Rattus norvegicus Translation initiation factor IF-2, mitochondrial (Mtif2)

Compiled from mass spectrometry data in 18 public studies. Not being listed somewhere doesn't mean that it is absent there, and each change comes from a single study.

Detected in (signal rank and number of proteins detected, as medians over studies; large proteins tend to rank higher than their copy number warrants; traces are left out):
- heart; no. 1800 of 5500 (4 studies, 1600 to 2300)
- left ventricle; no. 1900 of 5400 (1 study)
- right ventricle; no. 1900 of 5300 (1 study)
- atrial cardiomyocytes; no. 2100 of 4400 (1 study)
- kidney tubules; no. 2700 of 5900 (1 study)
- left atrium; no. 2700 of 5600 (1 study)
- right atrium; no. 2900 of 5700 (1 study)
- Sertoli cells; no. 2700 of 4400 (1 study)
- neurointermediate lobe of pituitary; no. 3600 of 7800 (1 study)
- spermatocytes; no. 2700 of 4300 (1 study)
- INS-1E cells; no. 4200 of 10000 (1 study)
- cardiomyocytes; no. 3100 of 5500 (1 study)
- nucleus accumbens; no. 3100 of 4600 (1 study)
- frontal cortex; no. 4100 of 6700 (1 study)
- glomerulus; no. 4000 of 6200 (1 study)
- primitive heart tube; no. 4300 of 7100 (1 study)
- kidney; no. 4500 of 7600 (2 studies, 4100 to 5000)
- bone marrow mesenchymal stromal cells; no. 4400 of 7300 (1 study)
- spinal cord; no. 4400 of 6900 (2 studies)
- heart primordium; no. 4800 of 7200 (1 study)

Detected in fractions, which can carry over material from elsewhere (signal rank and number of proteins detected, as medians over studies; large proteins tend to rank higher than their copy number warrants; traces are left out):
- INS-1E cells, membranes; no. 2100 of 9300 (1 study)

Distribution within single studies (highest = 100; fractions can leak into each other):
- left ventricle 100, right ventricle 89, left atrium 42, right atrium 41
- fractions of INS-1E cells: membranes 100, whole 38, nucleus 20

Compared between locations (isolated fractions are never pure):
- Rattus norvegicus INS-1E cells | membrane fraction vs total lysate | 2.2x higher (n=3)
- Rattus norvegicus INS-1E cells | nucleus vs total lysate | 2x lower (n=3)
- Rattus norvegicus | tubules vs glomeruli, after ex vivo perifusion | 2.9x higher (n=3)
- heart tissue of rats | left atrium vs left ventricle | 2.3x lower (n=3)
- heart tissue of rats | right atrium vs right ventricle | 2.2x lower (n=3)